**U6 snRNA-associated Sm-like protein LSm4 (LSM4), Bos taurus [Q3ZBK6]**

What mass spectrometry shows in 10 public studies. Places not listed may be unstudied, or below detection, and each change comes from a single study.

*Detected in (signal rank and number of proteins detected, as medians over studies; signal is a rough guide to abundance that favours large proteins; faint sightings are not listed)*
rumen wall | rank 210 of 560 (1 study)
liver | rank 390 of 720 (1 study)
granulosa cells | rank 1400 of 4100 (1 study)
blastocyst | rank 1300 of 2300 (1 study)
testis | rank 1900 of 4400 (1 study)
anterior pituitary | rank 1800 of 3800 (1 study)
rumen epithelium | rank 1700 of 3000 (1 study)
arcuate nucleus | rank 2100 of 4300 (1 study)
kidney | rank 2700 of 5200 (1 study)
myoblasts | rank 3300 of 4800 (1 study)

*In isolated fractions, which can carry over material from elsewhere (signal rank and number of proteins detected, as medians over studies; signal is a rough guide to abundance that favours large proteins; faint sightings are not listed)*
endometrium, decellularized extracellular matrix | rank 350 of 1900 (1 study)

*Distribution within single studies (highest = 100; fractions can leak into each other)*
endometrium decellularized extracellular matrix 100, ovarian cortex decellularized extracellular matrix 56, ovarian medulla decellularized extracellular matrix 46, oviduct decellularized extracellular matrix 31

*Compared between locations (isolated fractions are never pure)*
endometrium vs oviduct [Bos taurus decellularized extracellular matrix]: 3.1× higher (n=10)